## Sedoheptulokinase (SHPK) in Sus scrofa

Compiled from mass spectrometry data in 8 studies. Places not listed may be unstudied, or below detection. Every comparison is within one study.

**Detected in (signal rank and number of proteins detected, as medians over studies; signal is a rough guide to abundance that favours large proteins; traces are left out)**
liver: rank 760 of 3700 (2 studies, 710 to 810)
kidney: rank 970 of 3300 (1 study)
pancreas: rank 1600 of 6500 (2 studies, 1300 to 2000)
stomach pylorus: rank 1300 of 3000 (1 study)
duodenum: rank 1600 of 3500 (1 study)
pancreatic ductal organoids: rank 5000 of 8300 (1 study)

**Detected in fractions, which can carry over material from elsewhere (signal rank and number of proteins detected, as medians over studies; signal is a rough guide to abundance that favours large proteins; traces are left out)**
liver, cytosol: rank 310 of 1300 (1 study)
kidney, cytosol: rank 420 of 1600 (1 study)
liver, microsomes: rank 500 of 1800 (1 study)